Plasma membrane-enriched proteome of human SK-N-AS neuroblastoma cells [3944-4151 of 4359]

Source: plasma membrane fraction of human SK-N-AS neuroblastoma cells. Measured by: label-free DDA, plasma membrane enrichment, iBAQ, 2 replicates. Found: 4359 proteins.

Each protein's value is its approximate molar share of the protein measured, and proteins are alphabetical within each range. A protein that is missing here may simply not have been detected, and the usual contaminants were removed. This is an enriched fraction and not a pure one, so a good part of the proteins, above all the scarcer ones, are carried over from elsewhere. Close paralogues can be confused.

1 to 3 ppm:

| symbol | accession | protein | usual location |
| --- | --- | --- | --- |
| ACVR1B | P36896 | Activin receptor type-1B | cell membrane |
| ADCK1 | Q86TW2 | AarF domain-containing protein kinase 1 | mitochondrion |
| ADGRB2 | O60241 | Adhesion G protein-coupled receptor B2 | cell membrane and secreted |
| AFAP1 | Q8N556 | Actin filament-associated protein 1 | cytoplasm and cytoskeleton |
| AFDN | P55196 | Afadin | cell junction and adherens junction |
| AFG2A | Q8NB90 | ATPase family gene 2 protein homolog A | cytoplasm and mitochondrion |
| AHCYL2 | Q96HN2 | Adenosylhomocysteinase 3 | cytoplasm and microsome |
| AKAP11 | Q9UKA4 | A-kinase anchor protein 11 | cytoplasm and cytoskeleton |
| AKAP13 | Q12802 | A-kinase anchor protein 13 | cytoplasm and cytosol |
| AKAP8L | Q9ULX6 | A-kinase anchor protein 8-like | nucleus and pml body |
| AKT1 | P31749 | RAC-alpha serine/threonine-protein kinase | cytoplasm and nucleus |
| ALDH16A1 | Q8IZ83 | Aldehyde dehydrogenase family 16 member A1 |  |
| ALS2CL | Q60I27 | ALS2 C-terminal-like protein | cytoplasm |
| ANAPC1 | Q9H1A4 | Anaphase-promoting complex subunit 1 |  |
| ANAPC2 | Q9UJX6 | Anaphase-promoting complex subunit 2 |  |
| ANAPC4 | Q9UJX5 | Anaphase-promoting complex subunit 4 | nucleus |
| ANKHD1 | Q8IWZ3 | Ankyrin repeat and KH domain-containing protein 1 | cytoplasm |
| ANKRD28 | O15084 | Serine/threonine-protein phosphatase 6 regulatory ankyrin repeat subunit A | nucleus and nucleoplasm |
| APAF1 | O14727 | Apoptotic protease-activating factor 1 | cytoplasm |
| ARHGEF1 | Q92888 | Rho guanine nucleotide exchange factor 1 | cytoplasm and membrane |
| ARL6 | Q9H0F7 | ADP-ribosylation factor-like protein 6 | cell projection and cilium membrane |
| ASCC2 | Q9H1I8 | Activating signal cointegrator 1 complex subunit 2 | nucleus |
| ATF6B | Q99941 | Cyclic AMP-dependent transcription factor ATF-6 beta | endoplasmic reticulum and nucleus |
| ATP10D | Q9P241 | Phospholipid-transporting ATPase VD | cell membrane and endoplasmic reticulum |
| ATPAF1 | Q5TC12 | ATP synthase mitochondrial F1 complex assembly factor 1 | mitochondrion |
| AURKB | Q96GD4 | Aurora kinase B | nucleus and chromosome |
| BECN1 | Q14457 | Beclin-1 | cytoplasm and Golgi |
| BLTP1 | Q2LD37 | Bridge-like lipid transfer protein family member 1 | cell membrane and endoplasmic reticulum |
| BLTP2 | Q14667 | Bridge-like lipid transfer protein family member 2 | cell membrane and endoplasmic reticulum |
| BPNT1 | O95861 | 3'(2'),5'-bisphosphate nucleotidase 1 |  |
| BSDC1 | Q9NW68 | BSD domain-containing protein 1 |  |
| CACHD1 | Q5VU97 | VWFA and cache domain-containing protein 1 | membrane |
| CALCOCO1 | Q9P1Z2 | Calcium-binding and coiled-coil domain-containing protein 1 | cytoplasm and nucleus |
| CC2D1A | Q6P1N0 | Coiled-coil and C2 domain-containing protein 1A | cytoplasm and nucleus |
| CCAR1 | Q8IX12 | Cell division cycle and apoptosis regulator protein 1 | cytoplasm and perinuclear region |
| CDC40 | O60508 | Pre-mRNA-processing factor 17 | nucleus |
| CDK12 | Q9NYV4 | Cyclin-dependent kinase 12 | nucleus |
| CDK5RAP1 | Q96SZ6 | Mitochondrial tRNA methylthiotransferase CDK5RAP1 | mitochondrion |
| CDK7 | P50613 | Cyclin-dependent kinase 7 | nucleus and cytoplasm |
| CELSR2 | Q9HCU4 | Cadherin EGF LAG seven-pass G-type receptor 2 | cell membrane |
| CENPE | Q02224 | Centromere-associated protein E | chromosome and centromere |
| CHST11 | Q9NPF2 | Carbohydrate sulfotransferase 11 | Golgi |
| CIT | O14578 | Citron Rho-interacting kinase | cytoplasm |
| CLMN | Q96JQ2 | Calmin | membrane |
| CNNM2 | Q9H8M5 | Metal transporter CNNM2 | cell membrane |
| CORO7 | P57737 | Coronin-7 | Golgi and cytoplasmic vesicle |
| CRIM1 | Q9NZV1 | Cysteine-rich motor neuron 1 protein | secreted and cell membrane |
| CRNKL1 | Q9BZJ0 | Crooked neck-like protein 1 | nucleus |
| CUL4A | Q13619 | Cullin-4A |  |
| CUL4B | Q13620 | Cullin-4B | cytoplasm and nucleus |
| CYTH3/CYTH2 | O43739 | Cytohesin-3 | cytoplasm and cytosol |
| DCTN4 | Q9UJW0 | Dynactin subunit 4 | cytoplasm and cytoskeleton |
| DDR1 | Q08345 | Epithelial discoidin domain-containing receptor 1 | cell membrane and secreted |
| DFFA | O00273 | DNA fragmentation factor subunit alpha | cytoplasm |
| DGCR2 | P98153 | Integral membrane protein DGCR2/IDD | membrane |
| DNAJC2 | Q99543 | DnaJ homolog subfamily C member 2 | nucleus and cytoplasm |
| DNMT3A | Q9Y6K1 | DNA (cytosine-5)-methyltransferase 3A | nucleus and chromosome |
| DPP3 | Q9NY33 | Dipeptidyl peptidase 3 | cytoplasm and cytosol |
| DSTYK | Q6XUX3 | Dual serine/threonine and tyrosine protein kinase | cytoplasm and cell membrane |
| EHBP1 | Q8NDI1 | EH domain-binding protein 1 | cytoplasm and membrane |
| EHBP1L1 | Q8N3D4 | EH domain-binding protein 1-like protein 1 | endosome |
| EIF2AK3 | Q9NZJ5 | Eukaryotic translation initiation factor 2-alpha kinase 3 | endoplasmic reticulum |
| EIF4B | P23588 | Eukaryotic translation initiation factor 4B |  |
| EPPK1 | P58107 | Epiplakin | cytoplasm and cytoskeleton |
| ERCC2 | P18074 | General transcription and DNA repair factor IIH helicase subunit XPD | nucleus and cytoplasm |
| ERI3 | O43414 | ERI1 exoribonuclease 3 |  |
| FAM114A2 | Q9NRY5 | Protein FAM114A2 |  |
| FAM91A1 | Q658Y4 | Protein FAM91A1 | Golgi and cytoplasmic vesicle |
| FHIP2A | Q5W0V3 | FHF complex subunit HOOK interacting protein 2A |  |
| FLII | Q13045 | Protein flightless-1 homolog | nucleus and cytoplasm |
| FMN1 | Q68DA7 | Formin-1 | nucleus and cytoplasm |
| FMNL3 | Q8IVF7 | Formin-like protein 3 | cytoplasm and cell membrane |
| FRG1 | Q14331 | Protein FRG1 | nucleus and cajal body |
| FRYL | O94915 | Protein furry homolog-like |  |
| GATAD2B | Q8WXI9 | Transcriptional repressor p66-beta | nucleus and chromosome |
| GEMIN5 | Q8TEQ6 | Gem-associated protein 5 | nucleus and nucleoplasm |
| GLMN | Q92990 | Glomulin |  |
| GPR180 | Q86V85 | Integral membrane protein GPR180 | membrane |
| GRIPAP1 | Q4V328 | GRIP1-associated protein 1 | early endosome membrane and recycling endosome membrane |
| GTF2H2/GTF2H2C | Q13888 | General transcription factor IIH subunit 2 | nucleus |
| GUCY1B1 | Q02153 | Guanylate cyclase soluble subunit beta-1 | cytoplasm |
| HACL1 | Q9UJ83 | 2-hydroxyacyl-CoA lyase 1 | peroxisome |
| HARS2 | P49590 | Histidine--tRNA ligase, mitochondrial | mitochondrion |
| HERPUD1 | Q15011 | Homocysteine-responsive endoplasmic reticulum-resident ubiquitin-like domain member 1 protein | endoplasmic reticulum |
| HGH1 | Q9BTY7 | Protein HGH1 homolog |  |
| INPP5F | Q9Y2H2 | Phosphatidylinositide phosphatase SAC2 | membrane and clathrin-coated pit |
| INTS10 | Q9NVR2 | Integrator complex subunit 10 | nucleus |
| INTS4 | Q96HW7 | Integrator complex subunit 4 | nucleus and cytoplasm |
| IQSEC1 | Q6DN90 | IQ motif and SEC7 domain-containing protein 1 | cytoplasm and nucleus |
| IRF2BPL | Q9H1B7 | Probable E3 ubiquitin-protein ligase IRF2BPL | nucleus |
| ITGB4 | P16144 | Integrin beta-4 | cell membrane and cell junction |
| KATNA1 | O75449 | Katanin p60 ATPase-containing subunit A1 | cytoplasm and midbody |
| KIAA1671 | Q9BY89 | Uncharacterized protein KIAA1671 |  |
| L2HGDH | Q9H9P8 | L-2-hydroxyglutarate dehydrogenase, mitochondrial | mitochondrion |
| LARP1 | Q6PKG0 | La-related protein 1 | cytoplasm and cytoplasmic granule |
| LARP4 | Q71RC2 | La-related protein 4 | cytoplasm and stress granule |
| LEMD3 | Q9Y2U8 | Inner nuclear membrane protein Man1 | nucleus |
| LGR4 | Q9BXB1 | Leucine-rich repeat-containing G-protein coupled receptor 4 | cell membrane |
| LMO7 | Q8WWI1 | LIM domain only protein 7 |  |
| LRIG1 | Q96JA1 | Leucine-rich repeats and immunoglobulin-like domains protein 1 | cell membrane |
| LRP5 | O75197 | Low-density lipoprotein receptor-related protein 5 | membrane and endoplasmic reticulum |
| LRRN2 | O75325 | Leucine-rich repeat neuronal protein 2 | membrane |
| LRWD1 | Q9UFC0 | Leucine-rich repeat and WD repeat-containing protein 1 | nucleus and chromosome |
| MAT2B | Q9NZL9 | Methionine adenosyltransferase 2 subunit beta |  |
| ME1 | P48163 | NADP-dependent malic enzyme | cytoplasm |
| MED15 | Q96RN5 | Mediator of RNA polymerase II transcription subunit 15 | cytoplasm and nucleus |
| MED23 | Q9ULK4 | Mediator of RNA polymerase II transcription subunit 23 | nucleus |
| MPDZ | O75970 | Multiple PDZ domain protein | cell membrane and apical cell membrane |
| MRRF | Q96E11 | Ribosome-recycling factor, mitochondrial | mitochondrion |
| MTA1 | Q13330 | Metastasis-associated protein MTA1 | nucleus and cytoplasm |
| MTHFD1L | Q6UB35 | Monofunctional C1-tetrahydrofolate synthase, mitochondrial | mitochondrion |
| MTHFD2 | P13995 | Bifunctional methylenetetrahydrofolate dehydrogenase/cyclohydrolase, mitochondrial | mitochondrion |
| MUC4 | Q99102 | Mucin-4 | cell membrane and secreted |
| MYD88 | Q99836 | Myeloid differentiation primary response protein MyD88 | cytoplasm and nucleus |
| NAA25 | Q14CX7 | N-alpha-acetyltransferase 25, NatB auxiliary subunit | cytoplasm |
| NCAPD3 | P42695 | Condensin-2 complex subunit D3 | nucleus |
| NCAPH | Q15003 | Condensin complex subunit 2 | nucleus and cytoplasm |
| NCAPH2 | Q6IBW4 | Condensin-2 complex subunit H2 | nucleus and chromosome |
| NECAB3 | Q96P71 | N-terminal EF-hand calcium-binding protein 3 | Golgi |
| NFS1 | Q9Y697 | Cysteine desulfurase | mitochondrion and cytoplasm |
| NKAP | Q8N5F7 | NF-kappa-B-activating protein | nucleus |
| NOMO2/NOMO3 | Q5JPE7 | BOS complex subunit NOMO2 | endoplasmic reticulum |
| NRDC | O43847 | Nardilysin | mitochondrion and cell projection |
| NSMCE4A | Q9NXX6 | Non-structural maintenance of chromosomes element 4 homolog A | nucleus and chromosome |
| NUP188 | Q5SRE5 | Nucleoporin NUP188 | nucleus and nuclear pore complex |
| OGT | O15294 | UDP-N-acetylglucosamine--peptide N-acetylglucosaminyltransferase 110 kDa subunit | nucleus and cytoplasm |
| PAPSS1 | O43252 | Bifunctional 3'-phosphoadenosine 5'-phosphosulfate synthase 1 |  |
| PATJ | Q8NI35 | InaD-like protein | cell junction and tight junction |
| PBRM1 | Q86U86 | Protein polybromo-1 | nucleus |
| PC | P11498 | Pyruvate carboxylase, mitochondrial | mitochondrion |
| PCCB | P05166 | Propionyl-CoA carboxylase beta chain, mitochondrial | mitochondrion |
| PCYT2 | Q99447 | Ethanolamine-phosphate cytidylyltransferase |  |
| PDCD2L | Q9BRP1 | Programmed cell death protein 2-like |  |
| PDLIM3 | Q53GG5 | PDZ and LIM domain protein 3 | cytoplasm and myofibril |
| PI4K2B | Q8TCG2 | Phosphatidylinositol 4-kinase type 2-beta | cytoplasm and cytosol |
| PIGN | O95427 | GPI ethanolamine phosphate transferase 1 | endoplasmic reticulum |
| PIP4K2C | Q8TBX8 | Phosphatidylinositol 5-phosphate 4-kinase type-2 gamma | endoplasmic reticulum and cytoplasm |
| PLA2G4B | P0C869 | Cytosolic phospholipase A2 beta | cytoplasm and cytosol |
| PLCB4 | Q15147 | 1-phosphatidylinositol 4,5-bisphosphate phosphodiesterase beta-4 | cell membrane |
| PLD2 | O14939 | Phospholipase D2 | cell membrane |
| PLEKHG3 | A1L390 | Pleckstrin homology domain-containing family G member 3 | cytoplasm and cytoskeleton |
| PLEKHM1 | Q9Y4G2 | Pleckstrin homology domain-containing family M member 1 | autolysosome membrane and endosome membrane |
| PLS1 | Q14651 | Plastin-1 | cytoplasm and cell projection |
| POLD2 | P49005 | DNA polymerase delta subunit 2 | nucleus |
| POLR1A | O95602 | DNA-directed RNA polymerase I subunit RPA1 | nucleus and nucleolus |
| POLR2B | P30876 | DNA-directed RNA polymerase II subunit RPB2 | nucleus |
| PPID | Q08752 | Peptidyl-prolyl cis-trans isomerase D | cytoplasm and nucleus |
| PPIP5K2 | O43314 | Inositol hexakisphosphate and diphosphoinositol-pentakisphosphate kinase 2 | cytoplasm and cytosol |
| PPM1E | Q8WY54 | Protein phosphatase 1E | nucleus and cytoplasm |
| PPP1R12A | O14974 | Protein phosphatase 1 regulatory subunit 12A | cytoplasm and cytoskeleton |
| PPP1R3F | Q6ZSY5 | Protein phosphatase 1 regulatory subunit 3F | membrane |
| PPP4R2 | Q9NY27 | Serine/threonine-protein phosphatase 4 regulatory subunit 2 | cytoplasm and cytoskeleton |
| PPP6R1 | Q9UPN7 | Serine/threonine-protein phosphatase 6 regulatory subunit 1 | cytoplasm |
| PRKACB | P22694 | cAMP-dependent protein kinase catalytic subunit beta | cytoplasm and cell membrane |
| PRKCQ | Q04759 | Protein kinase C theta type | cytoplasm and cell membrane |
| PRPF38A | Q8NAV1 | Pre-mRNA-splicing factor 38A | nucleus |
| PYGB | P11216 | Glycogen phosphorylase, brain form |  |
| RAD50 | Q92878 | DNA repair protein RAD50 | nucleus and chromosome |
| RCOR1 | Q9UKL0 | REST corepressor 1 | nucleus |
| RMND5A | Q9H871 | E3 ubiquitin-protein transferase RMND5A | nucleus and nucleoplasm |
| RNF20 | Q5VTR2 | E3 ubiquitin-protein ligase BRE1A | nucleus |
| SEC24D | O94855 | Protein transport protein Sec24D | cytoplasmic vesicle and copii-coated vesicle membrane |
| SH3GLB1 | Q9Y371 | Endophilin-B1 | cytoplasm and Golgi |
| SLC1A3 | P43003 | Excitatory amino acid transporter 1 | cell membrane |
| SLC22A5 | O76082 | Organic cation/carnitine transporter 2 | cell membrane and apical cell membrane |
| SLC25A29 | Q8N8R3 | Mitochondrial basic amino acids transporter | mitochondrion |
| SNX14 | Q9Y5W7 | Sorting nexin-14 | lysosome and late endosome membrane |
| SPC24 | Q8NBT2 | Kinetochore protein Spc24 | nucleus and chromosome |
| SPRED1 | Q7Z699 | Sprouty-related, EVH1 domain-containing protein 1 | cell membrane and membrane |
| ST7 | Q9NRC1 | Suppressor of tumorigenicity 7 protein | membrane |
| STK4 | Q13043 | Serine/threonine-protein kinase 4 | cytoplasm and nucleus |
| SYNE1 | Q8NF91 | Nesprin-1 | nucleus and cytoplasm |
| TERF2 | Q15554 | Telomeric repeat-binding factor 2 | nucleus and chromosome |
| TEX2 | Q8IWB9 | Testis-expressed protein 2 | endoplasmic reticulum and nucleus |
| THOC5 | Q13769 | THO complex subunit 5 | nucleus and cytoplasm |
| TMC6 | Q7Z403 | Transmembrane channel-like protein 6 | endoplasmic reticulum and Golgi |
| TRAPPC10 | P48553 | Trafficking protein particle complex subunit 10 | Golgi |
| TRAPPC9 | Q96Q05 | Trafficking protein particle complex subunit 9 | Golgi and endoplasmic reticulum |
| TREX1 | Q9NSU2 | Three-prime repair exonuclease 1 | nucleus and cytoplasm |
| TRIM3 | O75382 | Tripartite motif-containing protein 3 | cytoplasm and early endosome |
| TRIP11 | Q15643 | Thyroid receptor-interacting protein 11 | Golgi and cytoplasm |
| TRMT11 | Q7Z4G4 | tRNA (guanine(10)-N(2))-methyltransferase TRMT11 | cytoplasm |
| TUBGCP3 | Q96CW5 | Gamma-tubulin complex component 3 | cytoplasm and cytoskeleton |
| TYRO3 | Q06418 | Tyrosine-protein kinase receptor TYRO3 | cell membrane |
| TYSND1 | Q2T9J0 | Peroxisomal leader peptide-processing protease | peroxisome |
| UBE2Q1 | Q7Z7E8 | Ubiquitin-conjugating enzyme E2 Q1 | nucleus and cell projection |
| UBR3 | Q6ZT12 | E3 ubiquitin-protein ligase UBR3 | membrane |
| UBR5 | O95071 | E3 ubiquitin-protein ligase UBR5 | nucleus and cytoplasm |
| UGGT2 | Q9NYU1 | UDP-glucose:glycoprotein glucosyltransferase 2 | endoplasmic reticulum |
| ULK1 | O75385 | Serine/threonine-protein kinase ULK1 | cytoplasm and cytosol |
| USP10 | Q14694 | Ubiquitin carboxyl-terminal hydrolase 10 | cytoplasm and nucleus |
| USP11 | P51784 | Ubiquitin carboxyl-terminal hydrolase 11 | nucleus and cytoplasm |
| USP16 | Q9Y5T5 | Ubiquitin carboxyl-terminal hydrolase 16 | nucleus and cytoplasm |
| USP9X | Q93008 | Ubiquitin carboxyl-terminal hydrolase 9X | cytoplasm and cytosol |
| UTP6 | Q9NYH9 | U3 small nucleolar RNA-associated protein 6 homolog | nucleus and nucleolus |
| VPS11 | Q9H270 | Vacuolar protein sorting-associated protein 11 homolog | endosome and late endosome membrane |
| VPS13C | Q709C8 | Intermembrane lipid transfer protein VPS13C | mitochondrion and lipid droplet |
| VWA1 | Q6PCB0 | von Willebrand factor A domain-containing protein 1 | secreted and extracellular space |
| VWA5B2 | Q8N398 | von Willebrand factor A domain-containing protein 5B2 |  |
| VWA8 | A3KMH1 | von Willebrand factor A domain-containing protein 8 | mitochondrion and peroxisome |
| WDR75 | Q8IWA0 | WD repeat-containing protein 75 | nucleus and nucleolus |
| WDR81 | Q562E7 | WD repeat-containing protein 81 | early endosome membrane and late endosome membrane |
| WRNIP1 | Q96S55 | ATPase WRNIP1 | nucleus and cytoplasm |
| WWP2 | O00308 | NEDD4-like E3 ubiquitin-protein ligase WWP2 | nucleus |
| XKR5 | Q6UX68 | XK-related protein 5 | cell membrane |
| YTHDC2 | Q9H6S0 | 3'-5' RNA helicase YTHDC2 | cytoplasm and perinuclear region |
| ZNF622 | Q969S3 | Cytoplasmic 60S subunit biogenesis factor ZNF622 | cytoplasm and nucleus |

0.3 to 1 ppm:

| symbol | accession | description | usual location |
| --- | --- | --- | --- |
| ACIN1 | Q9UKV3 | Apoptotic chromatin condensation inducer in the nucleus | nucleus and nucleoplasm |